Norharmane

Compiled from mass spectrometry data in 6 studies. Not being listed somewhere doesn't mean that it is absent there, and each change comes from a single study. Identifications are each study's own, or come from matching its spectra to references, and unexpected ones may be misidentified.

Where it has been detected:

  cultured cells (Aspergillus section Flavi)  1 study
  cultured cells (Bacteria)  1 study
  cultured cells (Penicillium citrinum)  1 study
  cultured cells (Pseudomonas aeruginosa)  1 study
  cultured cells (Veillonella parvula)  1 study
  gut microbiome (microbial community)  1 study
  feces (microbial community with Homo sapiens)  1 study

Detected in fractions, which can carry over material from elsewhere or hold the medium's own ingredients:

  cultured cells, culture medium (Veillonella parvula)  1 study

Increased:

  spent culture medium of Veillonella parvula grown anaerobically in SK medium | lactate plus nitrate vs nitrate alone | 4x (n=3)